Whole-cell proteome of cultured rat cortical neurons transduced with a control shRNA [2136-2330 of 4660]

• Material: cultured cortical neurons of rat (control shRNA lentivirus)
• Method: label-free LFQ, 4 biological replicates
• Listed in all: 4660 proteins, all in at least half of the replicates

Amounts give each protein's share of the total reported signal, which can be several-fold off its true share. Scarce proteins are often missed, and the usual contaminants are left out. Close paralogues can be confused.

Rank	Gene	Name	Abundance (ppm)	Found in
2136	Mccc1	Methylcrotonoyl-CoA carboxylase subunit alpha, mitochondrial	45	4/4
2137	Arl6	ADP-ribosylation factor-like protein 6	45	4/4
2138	Vps18	Vacuolar protein sorting-associated protein 18 homolog	44	4/4
2139	Ap3m2	AP-3 complex subunit mu-2	44	4/4
2140	Tmem120a	Transmembrane protein 120A	44	4/4
2141	Vps53	Vacuolar protein sorting-associated protein 53 homolog	44	4/4
2142	Nptxr	Neuronal pentraxin receptor	44	4/4
2143	Rnf214	Ring finger protein 214	44	4/4
2144	Vps51	Vacuolar protein sorting-associated protein 51 homolog	44	4/4
2145	Acot1	Acyl-coenzyme A thioesterase 1	44	4/4
2146	Fmnl2	Formin-like 2	44	4/4
2147	Iqsec1	IQ motif and SEC7 domain-containing protein 1	44	4/4
2148	Arfgap2	ADP-ribosylation factor GTPase-activating protein 2	44	4/4
2149	Fxr2	Fxr2 protein	44	4/4
2150	Ist1	IST1 homolog	44	4/4
2151	Drg1	Developmentally-regulated GTP-binding protein 1	44	4/4
2152	Magi1	Membrane-associated guanylate kinase, WW and PDZ domain-containing protein 1	44	4/4
2153	Tacc2	Transforming, acidic coiled-coil containing protein 2	44	4/4
2154	Cnksr2	Connector enhancer of kinase suppressor of ras 2	44	4/4
2155	Grsf1	G-rich sequence factor 1	44	4/4
2156	Ythdf3	YTH domain-containing family protein	44	4/4
2157	Mlf2	Myeloid leukemia factor 2	44	4/4
2158	Hdgfl2	Hepatoma-derived growth factor-related protein 2	44	4/4
2159	Slc38a3	Sodium-coupled neutral amino acid transporter 3	44	4/4
2160	Arl8b	ADP-ribosylation factor-like protein 8B	44	3/4
2161	Custos	Protein CUSTOS	43	4/4
2162	Apoo	MICOS complex subunit	43	4/4
2163	Vps28	Vacuolar protein sorting-associated protein 28 homolog	43	4/4
2164	Psd	PH and SEC7 domain-containing protein 1	43	4/4
2165	Ppp2r5c		43	4/4
2166	Rab4a	Ras-related protein Rab-4A	43	4/4
2167	Ncstn	Nicastrin	43	4/4
2168	Dpm1	Dolichol-phosphate mannosyltransferase subunit 1	43	4/4
2169	Las1l	LAS1-like, ribosome biogenesis factor	43	4/4
2170	Dnajc11		43	4/4
2171	Fis1	Mitochondrial fission 1 protein	43	4/4
2172	Mllt11	Protein AF1q	43	4/4
2173	Bcr	Breakpoint cluster region protein	43	4/4
2174	Atl2	Atlastin GTPase 2	43	4/4
2175	Gpc6	Glypican 6	43	4/4
2176	Cep131	Centrosomal protein 131	43	4/4
2177	Otud6b	ubiquitinyl hydrolase 1	43	4/4
2178	Clcn6	Chloride channel protein	43	4/4
2179	Rptor	Regulatory associated protein of MTOR, complex 1	43	4/4
2180	Rab3b	Ras-related protein Rab-3B	43	4/4
2181	Echdc1	Ethylmalonyl-CoA decarboxylase	43	4/4
2182	Dnaja3	DnaJ heat shock protein family (Hsp40) member A3	43	4/4
2183	Gss	Glutathione synthetase	43	4/4
2184	Snx16	Sorting nexin-16	42	4/4
2185	Pdcd4	Programmed cell death protein 4	42	4/4
2186	Vps26a	Vacuolar protein sorting-associated protein 26A	42	4/4
2187	Grin2b	Glutamate receptor ionotropic, NMDA 2B	42	4/4
2188	Ppp2r2d	Serine/threonine-protein phosphatase 2A 55 kDa regulatory subunit B delta isoform	42	4/4
2189	Bpnt2	Golgi-resident adenosine 3',5'-bisphosphate 3'-phosphatase	42	4/4
2190	Vps16		42	4/4
2191	Adnp	Activity-dependent neuroprotector homeobox protein	42	4/4
2192	Aplp2	Amyloid beta precursor like protein 2	42	4/4
2193	Pnpla8	Calcium-independent phospholipase A2-gamma	42	4/4
2194	Plcl1	Inactive phospholipase C-like protein 1	42	4/4
2195	Atp2c1	Calcium-transporting ATPase type 2C member 1	42	4/4
2196	Arvcf	Splicing regulator ARVCF	42	4/4
2197	Gmds	GDP-mannose 4,6 dehydratase	42	4/4
2198	Acss1	Acetyl-coenzyme A synthetase	42	4/4
2199	Dnajb1	DnaJ (Hsp40) homolog, subfamily B, member 1 (Predicted), isoform CRA_b	42	4/4
2200	Tnpo1	Transportin-1	42	4/4
2201	Tm9sf2	Transmembrane 9 superfamily member 2	42	4/4
2202	Stx16	Syntaxin 16	42	4/4
2203	Gfpt1	Glutamine--fructose-6-phosphate aminotransferase [isomerizing] 1	42	4/4
2204	Pbdc1	Polysaccharide biosynthesis domain containing 1	42	4/4
2205	Akr7a2	Aflatoxin B1 aldehyde reductase member 2	42	4/4
2206	M6pr	Cation-dependent mannose-6-phosphate receptor	42	4/4
2207	Pelp1	Proline-, glutamic acid- and leucine-rich protein 1	42	4/4
2208	Rap1gap	Rap1 GTPase-activating protein	42	4/4
2209	Pbx1	Pre-B-cell leukemia transcription factor 1	42	4/4
2210	Rpap3	RNA polymerase II-associated protein 3	42	4/4
2211	Rab2b		41	4/4
2212	Ppig	Peptidyl-prolyl cis-trans isomerase G	41	4/4
2213	Ptprz1	Receptor-type tyrosine-protein phosphatase zeta	41	4/4
2214	Dnajc8	DnaJ homolog subfamily C member 8	41	4/4
2215	Trappc8	Trafficking protein particle complex subunit 8	41	4/4
2216	Edf1	Endothelial differentiation-related factor 1	41	4/4
2217	Tppp	Tubulin polymerization-promoting protein	41	4/4
2218	Polr2a	DNA-directed RNA polymerase	41	4/4
2219	Pdpr	Pyruvate dehydrogenase phosphatase regulatory subunit, mitochondrial	41	4/4
2220	Slirp	SRA stem-loop-interacting RNA-binding protein, mitochondrial	41	4/4
2221	Ndufa11	NADH dehydrogenase [ubiquinone] 1 alpha subcomplex subunit 11	41	4/4
2222	Ssrp1	FACT complex subunit SSRP1	41	4/4
2223	Rab23	Ras-related protein Rab-23	41	4/4
2224	Taok1	Serine/threonine-protein kinase TAO1	41	4/4
2225	Dis3l2	DIS3-like exonuclease 2	41	4/4
2226	Snrpc	U1 small nuclear ribonucleoprotein C	41	4/4
2227	Emc2	ER membrane protein complex subunit 2	41	4/4
2228	Gns	N-acetylglucosamine-6-sulfatase	41	4/4
2229	Nras	GTPase NRas	41	4/4
2230	Ddx42	ATP-dependent RNA helicase DDX42	41	4/4
2231	Zfp638	Zinc finger protein 638	41	4/4
2232	Diaph1	Protein diaphanous homolog 1	41	4/4
2233	Hsdl1	Inactive hydroxysteroid dehydrogenase-like protein 1	41	4/4
2234	Mturn	Maturin	40	4/4
2235	Nudt3	Diphosphoinositol polyphosphate phosphohydrolase 1	40	4/4
2236	Ak2	Adenylate kinase 2, mitochondrial	40	4/4
2237	Kalrn	Kalirin	40	4/4
2238	Lrrfip2	Leucine-rich repeat flightless-interacting protein 2	40	4/4
2239	Zyg11b	Zyg-11 family member B, cell cycle regulator	40	4/4
2240	Rab3gap2	Rab3 GTPase-activating protein non-catalytic subunit	40	4/4
2241	Ephb2	Receptor protein-tyrosine kinase	40	4/4
2242	Edc3	Enhancer of mRNA-decapping protein 3	40	4/4
2243	Ptpn1	Tyrosine-protein phosphatase non-receptor type 1	40	4/4
2244	Copg2	Coatomer subunit gamma-2	40	4/4
2245	Adrm1	Proteasomal ubiquitin receptor ADRM1	40	4/4
2246	Itgav	Integrin subunit alpha V	40	4/4
2247	Sf1	Splicing factor 1	40	4/4
2248	Efnb2		40	4/4
2249	Rab11fip5	Rab11 family-interacting protein 5	40	4/4
2250	Ylpm1	YLP motif-containing protein 1	40	4/4
2251	Cherp	Calcium homeostasis endoplasmic reticulum protein	40	4/4
2252	Hibch	3-hydroxyisobutyryl-CoA hydrolase, mitochondrial	40	4/4
2253	Hmgb2	High mobility group protein B2	40	4/4
2254	Sgtb	Small glutamine-rich tetratricopeptide repeat-containing protein beta	40	4/4
2255	Smarce1	SWI/SNF-related matrix-associated actin-dependent regulator of chromatin subfamily E member 1	40	4/4
2256	Slc22a17	Solute carrier family 22 member 17	40	4/4
2257	Smpd4	Sphingomyelin phosphodiesterase 4	40	4/4
2258	Pcdh17	Protocadherin 17	40	4/4
2259	Ppp6r2	Protein phosphatase 6, regulatory subunit 2	40	4/4
2260	Mast1	Microtubule-associated serine/threonine-protein kinase 1	39	4/4
2261	Akt1	RAC-alpha serine/threonine-protein kinase	39	4/4
2262	Rab9b	small monomeric GTPase	39	4/4
2263	Nrxn3	Neurexin-3	39	4/4
2264	Ufd1	Ubiquitin recognition factor in ER-associated degradation protein 1	39	4/4
2265	Abraxas2	Abraxas 2, BRISC complex subunit	39	4/4
2266	Tanc2	Protein TANC2	39	4/4
2267	Unc13a	Protein unc-13 homolog A	39	4/4
2268	Ak4	Adenylate kinase 4, mitochondrial	39	4/4
2269	Ccdc6	Coiled-coil domain containing 6	39	4/4
2270	Mrps34	SplA/ryanodine receptor domain and SOCS box containing 3	39	4/4
2271	Ubl7	Ubiquitin-like protein 7	39	4/4
2272	Acbd3	Golgi resident protein GCP60	39	4/4
2273	Psme2	Proteasome activator complex subunit 2	39	4/4
2274	Pip5k1c	Phosphatidylinositol 4-phosphate 5-kinase type-1 gamma	39	4/4
2275	Mrpl37	Large ribosomal subunit protein mL37	39	4/4
2276	Ttc5	Tetratricopeptide repeat protein 5	39	4/4
2277	Sec63	Translocation protein SEC63 homolog	39	4/4
2278	Camk4	Calcium/calmodulin-dependent protein kinase type IV	39	4/4
2279	Htt	Huntingtin	39	4/4
2280	Msi2	Musashi RNA-binding protein 2	39	4/4
2281	Timm9	Mitochondrial import inner membrane translocase subunit Tim9	39	4/4
2282	Sf3b5	Splicing factor 3B subunit 5	39	4/4
2283	Tcf4	Transcription factor 4	39	3/4
2284	Glrx5	Glutaredoxin-related protein 5, mitochondrial	39	4/4
2285	Sst	Somatostatin	39	4/4
2286	Supt5h	Transcription elongation factor SPT5	38	4/4
2287	Emd	Emerin	38	4/4
2288	Sgpl1	Sphingosine-1-phosphate lyase 1	38	4/4
2289	Trnt1	CCA tRNA nucleotidyltransferase 1, mitochondrial	38	4/4
2290	Mt2	Metallothionein-2	38	4/4
2291	Os9	Protein OS-9	38	4/4
2292	Gstz1	Maleylacetoacetate isomerase	38	4/4
2293	Snrpd3	Small nuclear ribonucleoprotein Sm D3	38	4/4
2294	Cpt2	Carnitine O-palmitoyltransferase 2, mitochondrial	38	4/4
2295	Ptn	Pleiotrophin	38	4/4
2296	Ppp1r2	Protein phosphatase inhibitor 2	38	4/4
2297	Drg2	Developmentally regulated GTP binding protein 2	38	4/4
2298	Slc4a4	Electrogenic sodium bicarbonate cotransporter 1	38	4/4
2299	Enah	Protein enabled homolog	38	4/4
2300	Chmp7	Charged multivesicular body protein 7	38	4/4
2301	Hexa	Beta-hexosaminidase subunit alpha	38	4/4
2302	S100a13		38	4/4
2303	Ctps2	CTP synthase 2	38	4/4
2304	Ttc1	Tetratricopeptide repeat protein 1	38	4/4
2305	Lima1	LIM domain and actin-binding protein 1	38	4/4
2306	Ttyh1	Protein tweety homolog 1	38	4/4
2307	Arhgap5	Rho GTPase-activating protein 5	38	4/4
2308	Slc27a1	Long-chain fatty acid transport protein 1	38	4/4
2309	Spcs3	Signal peptidase complex subunit 3	38	4/4
2310	Prp4k	Serine/threonine-protein kinase PRP4 homolog	38	4/4
2311	Znrd2	Zinc ribbon domain containing 2	38	4/4
2312	Daam1	Dishevelled associated activator of morphogenesis 1	37	4/4
2313	Synrg	Synergin gamma	37	4/4
2314	Erc2	ERC protein 2	37	4/4
2315	Usp4	Ubiquitin carboxyl-terminal hydrolase 4	37	4/4
2316	Wdr18	WD repeat-containing protein 18	37	4/4
2317	Sqstm1	Sequestosome-1	37	4/4
2318	Eif2b3	Translation initiation factor eIF2B subunit gamma	37	4/4
2319	Osbpl1a	Oxysterol-binding protein-related protein 1	37	4/4
2320	Acadsb	Short/branched chain specific acyl-CoA dehydrogenase, mitochondrial	37	4/4
2321	Lonp2	Lon protease homolog 2, peroxisomal	37	4/4
2322	Fto	Alpha-ketoglutarate-dependent dioxygenase FTO	37	4/4
2323	Tbc1d13	TBC1 domain family member 13	37	4/4
2324	Atg7	Ubiquitin-like modifier-activating enzyme ATG7	37	4/4
2325	Pgp	Glycerol-3-phosphate phosphatase	37	4/4
2326	Ppox	Amine oxidase	37	4/4
2327	Mrps9		37	4/4
2328	Czib	CXXC motif containing zinc binding protein	37	4/4
2329	Celf5	CUGBP, Elav-like family member 5	37	4/4
2330	Nub1	Negative regulator of ubiquitin-like proteins 1	37	4/4